== Gallus gallus COL12A1 Collagen alpha-1(XII) chain [A0A1D5P8I8] ==

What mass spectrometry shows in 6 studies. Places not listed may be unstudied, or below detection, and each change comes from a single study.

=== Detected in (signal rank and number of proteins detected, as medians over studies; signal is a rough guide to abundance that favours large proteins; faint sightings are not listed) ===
* embryonic fibroblasts: rank 35 of 2300 (1 study)
* bursa of Fabricius (Gallus gallus with Reticuloendotheliosis virus): rank 290 of 5600 (1 study)
* blood plasma: rank 210 of 660 (1 study)
* liver: rank 740 of 5300 (1 study)
* chondrogenic micromass culture: rank 1600 of 5900 (1 study)
* brain: rank 3200 of 6300 (1 study)

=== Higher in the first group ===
* day 15 vs day 1 of chondrogenic culture — chondrogenic micromass cultures from chicken embryonic limb bud chondroprogenitor cells — 2.7× (n=3)
* day 6 vs day 1 of chondrogenic culture — chondrogenic micromass cultures from chicken embryonic limb bud chondroprogenitor cells — 5.8× (n=3)